== Mus musculus Sp100 – Nuclear autoantigen Sp-100 ==

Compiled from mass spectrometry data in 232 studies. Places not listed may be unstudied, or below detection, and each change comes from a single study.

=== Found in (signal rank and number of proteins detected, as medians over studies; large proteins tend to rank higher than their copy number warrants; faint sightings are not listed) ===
- T cells; no. 220 of 5100 (4 studies, 170 to 1500)
- naive CD8+ T cells; no. 230 of 4700 (2 studies, 180 to 280)
- naive CD4+ T cells; no. 200 of 3500 (4 studies, 97 to 440)
- splenic CD4+ T cells; no. 170 of 1700 (1 study)
- B cells; no. 360 of 6000 (3 studies, 240 to 1800)
- CD4+ T cells; no. 380 of 6100 (9 studies, middle half 200 to 610)
- spleen B cells; no. 400 of 5900 (2 studies, 260 to 540)
- spleen T cells; no. 320 of 3300 (1 study)
- activated CD4+ T cells; no. 380 of 4600 (2 studies, 360 to 400)
- marginal zone B cells; no. 400 of 4900 (1 study)
- splenic marginal zone B cells; no. 410 of 4900 (1 study)
- kidney glomerulus; no. 570 of 8800 (1 study)
- activated B cells; no. 560 of 7800 (2 studies, 380 to 750)
- spleen; no. 640 of 6300 (12 studies, middle half 410 to 1200)
- femur; no. 680 of 6200 (1 study)
- induced regulatory T cells; no. 550 of 3800 (1 study)
- natural killer cells; no. 610 of 4600 (2 studies, 600 to 610)
- cerebral microvessels; no. 460 of 2300 (1 study)
- preosteoclasts; no. 730 of 5600 (1 study)
- pelvis; no. 780 of 6100 (1 study)
- CD8+ T cells; no. 830 of 6500 (15 studies, middle half 460 to 1100)
- γδT17 cells; no. 830 of 6100 (1 study)
- forearm bone; no. 860 of 6400 (1 study)
- peritoneal exudate cells; no. 800 of 4700 (1 study)
- bone marrow monocytes; no. 750 of 4100 (1 study)
- glomerular endothelial cells; no. 780 of 4000 (1 study)
- splenic red pulp macrophages; no. 1000 of 6400 (1 study)
- mesangial cells; no. 770 of 3500 (1 study)
- bone marrow neutrophils; no. 850 of 4000 (3 studies, 440 to 1600)
- activated splenocytes; no. 950 of 5000 (1 study)
- AML cells; no. 1000 of 5600 (1 study)
- spinal cord macrophages; no. 1300 of 8400 (1 study)
- liver endothelial cells; no. 900 of 4100 (1 study)
- intestinal crypts; no. 930 of 4100 (1 study)
- blood basophils; no. 900 of 3700 (1 study)
- liver sinusoidal endothelial cells; no. 1200 of 6500 (1 study)
- calvaria; no. 1000 of 4600 (1 study)
- submandibular gland; no. 980 of 3900 (1 study)
- bone marrow; no. 1300 of 6200 (3 studies, 1000 to 1300)
- cecal submucosal edema; no. 730 of 2100 (1 study)
- bone marrow inflammatory monocytes; no. 1400 of 6700 (1 study)
- lineage-negative bone marrow cells; no. 1100 of 4000 (1 study)
- lung tumor; no. 1300 of 5500 (1 study)
- T-cell blasts; no. 1100 of 4100 (1 study)
- cortical thymic epithelial cells; no. 960 of 2900 (1 study)
- lung neutrophils; no. 1100 of 4000 (2 studies, 870 to 1400)
- peritoneal mast cells; no. 1300 of 4700 (1 study)
- bone marrow-derived macrophages; no. 1300 of 5100 (11 studies, middle half 1100 to 1600)
- thymus; no. 1600 of 7800 (3 studies, 610 to 1800)
- blood myeloid cells; no. 1400 of 6000 (1 study)
- leukemia stem cells; no. 1400 of 6100 (2 studies, 310 to 2600)
- bone marrow pro/pre-B cells; no. 1300 of 4200 (1 study)
- preMegE bone marrow progenitors; no. 1300 of 4200 (1 study)
- brain endothelial cells; no. 1600 of 5500 (3 studies, 1000 to 2600)
- cytotoxic T cells; no. 1700 of 6600 (5 studies, 1100 to 2200)
- sublingual gland; no. 1300 of 3900 (1 study)
- synovial fluid cells; no. 1200 of 3100 (1 study)
- immortalized bone marrow-derived macrophages; no. 1400 of 3900 (4 studies, 960 to 2000)
- reticulocytes; no. 1100 of 2500 (1 study)
- Hoxb8-derived neutrophils; no. 1500 of 3900 (1 study)
- peritoneal macrophages; no. 2000 of 6800 (1 study)
- intestine; no. 2200 of 7600 (3 studies, 1500 to 3100)
- skeletal muscle; no. 1900 of 6100 (2 studies, 1400 to 2500)
- MutuDC cells; no. 2000 of 6400 (1 study)
- lung; no. 1900 of 6000 (14 studies, middle half 1800 to 2300)
- gonadal adipose tissue; no. 2000 of 6400 (1 study)
- skin fibroblasts; no. 1900 of 5400 (1 study)
- aorta; no. 1800 of 4800 (1 study)
- subcutaneous white adipose tissue; no. 2000 of 6100 (3 studies, 1500 to 3100)
- J774A.1 cells; no. 2000 of 5900 (1 study)
- lymph node T cells; no. 2300 of 7000 (1 study)
- large intestine; no. 2300 of 7300 (1 study)
- Th2 cells; no. 2300 of 7200 (2 studies, 1100 to 3500)
- hematopoietic progenitor cells; no. 2300 of 6600 (1 study)
- jejunum; no. 2500 of 7600 (2 studies, 1300 to 3600)
- gonadal white adipocytes; no. 2600 of 7600 (1 study)
- mast cells; no. 2400 of 6600 (1 study)
- cortical GFP-negative cells; no. 2100 of 4700 (1 study)
- preCFU-E bone marrow progenitors; no. 2000 of 4400 (1 study)
- cultured microglia; no. 2500 of 7000 (1 study)
- Th17 cells; no. 2200 of 4600 (2 studies, 1700 to 2600)
- glomerulus; no. 2300 of 5100 (4 studies, 1400 to 2600)
- RAW264.7 cells; no. 2300 of 5100 (4 studies, 1700 to 2600)
- colon; no. 3000 of 8200 (4 studies, 2000 to 3500)
- small intestine; no. 2700 of 6000 (2 studies, 1900 to 3500)
- heart; no. 2500 of 4900 (7 studies, 1200 to 3600)
- Hoxb8-FL cells; no. 1800 of 2600 (1 study)
- microglia; no. 3100 of 6700 (6 studies, 2500 to 3700)
- bone marrow-derived dendritic cells; no. 2100 of 3200 (1 study)
- hepatocytes; no. 2800 of 5300 (2 studies, 1800 to 3800)
- pericytes; no. 2800 of 5000 (1 study)
- kidney; no. 3300 of 6600 (10 studies, middle half 3100 to 3600)
- visceral adipose tissue; no. 3300 of 6300 (2 studies, 2100 to 4600)
- brown adipose tissue; no. 3300 of 6000 (3 studies, 2900 to 3800)
- right ventricle; no. 3000 of 4800 (2 studies, 2800 to 3200)
- subcutaneous adipose tissue; no. 3400 of 6200 (2 studies, 2400 to 4400)
- BMA3.1A7 cells; no. 3200 of 5500 (1 study)
- colon epithelial cells; no. 3700 of 7300 (2 studies, 3300 to 4200)
- left ventricle; no. 3000 of 4800 (3 studies, 2300 to 3500)
- ML-1 cells; no. 3700 of 7000 (1 study)
- liver; no. 3600 of 6500 (25 studies, middle half 3000 to 4200)
- stomach; no. 3900 of 7400 (2 studies, 2600 to 5200)
- epididymal white adipose tissue; no. 3600 of 6200 (3 studies, 2400 to 3700)
- adipose tissue; no. 3700 of 6500 (1 study)
- intestinal epithelial cells; no. 3900 of 7300 (1 study)
- forebrain; no. 4100 of 7600 (1 study)
- ovary; no. 3900 of 6900 (2 studies, 3100 to 4800)
- ileum; no. 3700 of 6100 (1 study)
- lung fibroblasts; no. 4000 of 7100 (1 study)
- glomeruli; no. 4800 of 9700 (1 study)
- sciatic nerve; no. 4100 of 7100 (2 studies, 3400 to 4800)
- hepatoma cells; no. 4600 of 8600 (1 study)
- cerebral cortex; no. 3900 of 6300 (1 study)
- brain; no. 5500 of 11000 (1 study)
- thoracic aorta; no. 5300 of 7900 (1 study)
- pancreas; no. 5500 of 7900 (1 study)

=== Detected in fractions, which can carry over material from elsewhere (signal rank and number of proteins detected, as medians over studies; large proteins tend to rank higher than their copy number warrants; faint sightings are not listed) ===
- lung, nuclear extract; no. 800 of 7400 (1 study)
- induced regulatory T cells, cell surface; no. 480 of 2400 (1 study)
- liver, nuclear extract; no. 890 of 6500 (1 study)
- bone marrow neutrophils, neutrophil extracellular traps; no. 880 of 4600 (1 study)
- kidney, nuclear extract; no. 1500 of 7200 (1 study)
- bone marrow neutrophils, neutrophil extracellular traps (Mus musculus with SFTS virus); no. 1200 of 4200 (1 study)
- bone marrow, cytoplasm; no. 1700 of 7300 (1 study)
- bone marrow, membranes; no. 2300 of 8500 (1 study)

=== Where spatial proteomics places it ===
- nucleus; liver

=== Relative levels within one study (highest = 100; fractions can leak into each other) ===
- spleen 100, thymus 39, lung 10
- cultured microglia 100, microglia 93, BV-2 cells 1
- liver 100, kidney 85, brain 30
- heart 100, subcutaneous white adipose tissue 79, bone marrow 79, spleen 67, down to brain 17

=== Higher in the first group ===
- primary B cells from mouse lymph nodes; MYCi361 vs untreated, both activated: 1.9x (n=3)
- FACS-sorted blood progenitor cells from mice; GATA-2 -77 enhancer mutant vs wild type: 2x (n=3)
- bone marrow-derived macrophages differentiated in vitro with M-CSF from C57BL/6J mice; LPS (10 ng/ml, 24 h) vs untreated: 1.8x (n=4)
- interscapular brown adipose tissue of mice; high-fat diet vs normal chow diet: 1.5x (n=4)
- naive CD4 T cells sorted from lymph nodes of mice; Cct8 knockout vs wild type, activated 24 h: 2.1x (n=3)
- decellularized extracellular matrix of colon from mice; DSS colitis day 10 vs healthy: 1.7x (n=5)
- distal colon of mice; treated vs untreated: 2.1x (n=8)
- neutrophils differentiated from mouse Hoxb8 cells for 4 days vs mouse Hoxb8 cell-derived progenitors, before differentiation; day 4 neutrophils vs day 0 progenitors, control cells: 5.2x (n=3)
- immortalized adult-derived mouse microglial (IMG) cells; LPS (24 h) vs untreated, in wild type cells: 3.5x (n=3)
- immortalized adult-derived mouse microglial (IMG) cells; LPS (24 h) vs untreated, in Kdm5b knockout cells: 2.8x (n=3)
- immortalised bone marrow-derived macrophages (iBMDM) from mice, control sgRNA; LPS (12 h) vs untreated: 1.7x (n=4)
- immortalized bone-marrow-derived macrophages from mice; Pam3CSK4 (100 ng/mL, 6 h) vs untreated: 1.9x (n=3)
- immortalized bone-marrow-derived macrophages from mice; extracellular Kdo2-lipid A (1 ng/mL, 24 h) vs untreated: 1.8x (n=3)
- immortalized bone-marrow-derived macrophages from mice; transfected Kdo2-lipid A (1 ng/mL, 24 h) vs untreated: 1.9x (n=3)
- immortalized bone-marrow-derived macrophages from mice; Pam3CSK4 priming then transfected Kdo2-lipid A vs untreated: 2.5x (n=3)
- immortalized bone-marrow-derived macrophages from mice; Pam3CSK4 priming then transfected lipid IVa vs untreated: 1.7x (n=3)
- J774.2 mouse macrophage cells; Mycobacterium tuberculosis infection (MOI 5, 24 h) vs uninfected: 1.7x (n=3)
- kidney of C57BL/6J mice; 4 weeks vs 1 week of age: 1.8x (n=10)
- liver of mice; CDAHFD vs regular chow: 1.9x (n=6)
- liver of male C57BL/6 mice; CCl4 vs olive oil control: 1.4x (n=3)
- liver of mice; advanced NASH (fibrotic) vs normal: 2.8x (n=8)
- mouse macrophages in culture; Neisseria OMVs (50 µg/mL, 24 h) vs PBS: 3.1x (n=3)
- macrophages differentiated in culture from mouse Hoxb8 progenitors with M-CSF; LPS (100 ng/ml, 24 h) vs untrained: 4.9x (n=4)
- macrophages differentiated in culture from mouse Hoxb8 progenitors with M-CSF; poly(I:C) (10 µg/ml, 24 h) vs untrained: 5.8x (n=4)
- CD11b-positive microglia isolated from cerebrum of mice; APP NL-G-F knock-in vs wild type, 6 months old: 2.2x (n=3)
- CD11b-positive microglia isolated from cerebrum of mice; APP NL-G-F knock-in vs wild type, 12 months old: 2.9x (n=3)
- FACS-sorted microglia from brains of adult C57BL/6 mice; human P301L tau AAV vs control AAV, without prior alcohol: 2.2x (n=15)
- MutuDC dendritic cell line from mouse; CpG vs mock: 2.2x (n=3)
- pancreas of mice; cerulein-induced acute pancreatitis vs sham: 2.4x (n=6)
- proximal colon of mice; treated vs untreated: 1.6x (n=8)
- mouse RAW264.7 macrophage cell line; IFN-γ and LPS (24 h) vs untreated: 5.4x (n=3, technical repeats)
- phagosomes isolated from RAW264.7 mouse macrophages; IFN-γ activation vs resting: quantified only in IFN-γ (n=3)
- RAW264.7-Dox-Cas9 mouse macrophage cells with Cas9 induced by doxycycline; LPS vs untreated, in ROSA control knockout cells: 5.6x (n=3)
- right ventricle of mice; Pkp2 conditional knockout vs control: 1.5x (n=5)
- right ventricle of adult mice; high-fat diet, L-NAME and chronic hypoxia vs standard chow diet: 1.7x (n=4)
- right ventricle of adult mice; chronic hypoxia added to high-fat diet and L-NAME vs high-fat diet and L-NAME alone: 1.7x (n=5)
- spleen of C57BL/6J mice; 4 weeks vs 1 week of age: 4.5x (n=10)

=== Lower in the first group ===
- primary B cells from mouse lymph nodes; activated vs naive: 3.6x (n=3)
- B cells purified from lymph nodes of adult C57BL/6 mice; anti-CD40 + IL-4 (40 h) vs naive: 3.2x (n=3)
- B cells purified from lymph nodes of adult C57BL/6 mice; anti-IgM (40 h) vs naive: 3.3x (n=3)
- B cells purified from lymph nodes of adult C57BL/6 mice; anti-IgM + anti-CD40 (40 h) vs naive: 4.2x (n=3)
- B cells purified from lymph nodes of adult C57BL/6 mice; anti-IgM + anti-CD40 + IL-4 (40 h) vs naive: 7.9x (n=3)
- B cells purified from lymph nodes of adult C57BL/6 mice; anti-IgM + IL-4 (40 h) vs naive: 7x (n=3)
- sorted CD45-intermediate B220-intermediate IgM-negative pro- and pre-B cell precursors from bone marrow of mice; leukemia with heterozygous mutant IL7R vs control pro/pre-B cells: 2x (n=3)
- naive CD4 T cells sorted from lymph nodes of mice; 24 h anti-CD3/CD28 activation vs resting, wild type: 2.2x (n=3)
- primary CD4+ T cells from mice transduced with a Foxk1 vector vs primary CD4+ T cells from mice transduced with an empty vector; FOXK1 overexpression vs empty vector, both activated with CD3/CD28 for 24 h: 1.7x (n=4)
- primary CD4+ T cells from mice transduced with a Foxk1 vector vs primary CD4+ T cells from mice transduced with an empty vector; FOXK1 overexpression vs empty vector, both activated with CD3/CD28 for 48 h: 1.5x (n=4)
- primary CD4+ T cells from mice transduced with an empty vector; CD3/CD28 activation for 24 h vs non-stimulated, empty vector: 2.1x (n=4)
- primary CD4+ T cells from mice transduced with an empty vector; CD3/CD28 activation for 48 h vs non-stimulated, empty vector: 3.4x (n=4)
- CD8+ T cells from wild-type mice; CD3/CD28 stimulation for 48 h vs not stimulated, Foxk1 knockout: 6.9x (n=4)
- EpCAM+ colonic epithelial cells sorted from distal colon of C57BL/6 mice; CRM12 C. rodentium-attached cells (6 dpi) vs uninfected: 1.5x (n=3)
- medium conditioned for 24 h by gonadal white adipose tissue adipocytes from high-fat-diet-fed mice; medium from Atg7 knockout adipocytes vs medium from wild type adipocytes, both on high-fat diet: 1.6x (n=4)
- Hoxb8-immortalized myeloid progenitors from C57BL/6 mice differentiated into macrophages in culture; CCDC134 knockout vs control sgRen: 1.8x (n=4)
- immortalized adult-derived mouse microglial (IMG) cells; Kdm5b knockout pool vs wild type: 2x (n=3)
- immortalized adult-derived mouse microglial (IMG) cells; Kdm5b knockout pool vs wild type, both with 50 mM ethanol for 24 h: 1.8x (n=3)
- immortalized adult-derived mouse microglial (IMG) cells; Kdm5b knockout pool vs wild type, both with LPS for 24 h: 2x (n=3)
- cultured primary mouse mast cells; IgE, IL-4 and IL-33 vs untreated: 1.6x (n=4)
- naive CD4+ T cells purified from spleens of mice; 24 h activation with anti-CD3/CD28 vs resting, young mice: 3.2x (n=3)
- primary hepatocytes isolated from liver of adult male C57BL/6NTac mice and 2D-cultured vs liver of adult male C57BL/6NTac mice; 24 h 2D culture of primary hepatocytes vs whole liver: 3.7x (n=8)
- RAW264.7-Dox-Cas9 mouse macrophage cells with Cas9 induced by doxycycline; Psmb7 knockout vs ROSA control knockout, both stimulated with LPS: 1.5x (n=3)
- flow-sorted splenic CD4+ T cells from Plasmodium chabaudi-infected mice at day 6 of infection; activated (CD11a-positive) vs control (CD11a-negative) CD4+ T cells, in wild-type mice: 3x (n=3)
- flow-sorted splenic CD4+ T cells from Plasmodium chabaudi-infected mice at day 6 of infection; activated (CD11a-positive) vs control (CD11a-negative) CD4+ T cells, in P2rx7 knockout mice: 2.6x (n=3)

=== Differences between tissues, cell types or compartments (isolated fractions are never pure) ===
- Mus musculus bone marrow monocytes; CD11b-high vs CD11b-low precursors, both from control mice: 1.5x higher (n=4)
- Mus musculus; isolated brain endothelial cells vs full brain tissue: quantified only in Brain endothelial cells (n=4)
- Mus musculus; GFP-positive interneurons vs GFP-negative cells, both sham: 4.3x lower (n=6)
- Mus musculus; kidney vs brain: 2.8x higher (n=2)
- Mus musculus nuclear extract; kidney vs liver, ZT4: 2x lower (n=3)
- Mus musculus nuclear extract; kidney vs liver, ZT7: 1.6x higher (n=3)
- Mus musculus nuclear extract; kidney vs liver, ZT10: 1.7x lower (n=3)
- Mus musculus; liver vs brain: 3.3x higher (n=2)
- Mus musculus nuclear extract; lung vs liver, ZT10: 2.2x higher (n=3)
- Mus musculus; sorted mast cells vs total peritoneal exudate cells: 2x lower (n=6)
- Mus musculus; podocytes vs endothelial cells: 7.9x lower (n=5)
- Mus musculus; preCFU-E vs preMegE, both wild type: 2.2x lower (n=3)
- Mus musculus T-cell blasts; TIS vs parental cell lysate: 20x lower (n=3)
- Mus musculus T-cell blasts; exosomes vs parental cell lysate: quantified only in CD8 T cells (n=3)
- Mus musculus; thymus vs spleen: 2.9x lower (n=3)

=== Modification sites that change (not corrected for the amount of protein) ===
- S190 phosphorylation (O35892): mouse 3T3-L1 adipocytes differentiated in culture; TNF vs untreated, both insulin-stimulated: 5.4x higher (n=4)
- S190 phosphorylation (O35892): mouse 3T3-L1 adipocytes differentiated in culture; TNF vs untreated, both unstimulated: 14x higher (n=4)
- S190 phosphorylation (O35892): mouse NMuMG mammary epithelial cells stably expressing the indicated construct; Fgfr2 lacking exon 18 vs full-length Fgfr2: quantified only in Fgfr2-FL (n=4)
- S196 phosphorylation (O35892): mouse 3T3-L1 adipocytes differentiated in culture; TNF vs untreated, both insulin-stimulated: 12x higher (n=4)
- S314 phosphorylation (O35892): mouse 3T3-L1 adipocytes differentiated in culture; TNF vs untreated, both unstimulated: 13x higher (n=4)
- S314 phosphorylation (O35892): mouse Ba/F3 cells expressing FLT3-ITD with the insertion in the juxtamembrane domain; quizartinib (24 h) vs untreated: 2.9x higher (n=4)
- S314 phosphorylation (O35892): ULK1/ULK2 double knockout mouse embryonic fibroblasts; HBSS starvation (1 h) vs fed DMEM, in ULK1-re-expressing cells: 2.1x lower (n=5)
- S319 phosphorylation (O35892): mouse 3T3-L1 adipocytes differentiated in culture; TNF vs untreated, both insulin-stimulated: 7x higher (n=4)
- S7 phosphorylation (O35892): mouse Ba/F3 pro-B cells expressing JAK2; JAK2 V617F vs wild-type JAK2, both untreated: 3.1x higher (n=4)
- S7 phosphorylation (O35892): mouse Ba/F3 cells expressing FLT3-ITD with the insertion in the juxtamembrane domain; quizartinib (24 h) vs untreated: 2x higher (n=4)
- S7 phosphorylation (O35892): ULK1/ULK2 double knockout mouse embryonic fibroblasts; HBSS starvation (1 h) vs fed DMEM, in ULK1-re-expressing cells: 1.9x lower (n=5)
- T316 phosphorylation (O35892): mouse 3T3-L1 adipocytes differentiated in culture; chronic insulin vs untreated, both insulin-stimulated: 2x higher (n=4)
- T316 phosphorylation (O35892): mouse 3T3-L1 adipocytes differentiated in culture; dexamethasone vs untreated, both insulin-stimulated: 9.1x lower (n=4)
- T316 phosphorylation (O35892): mouse 3T3-L1 adipocytes differentiated in culture; dexamethasone vs untreated, both unstimulated: 7.2x lower (n=4)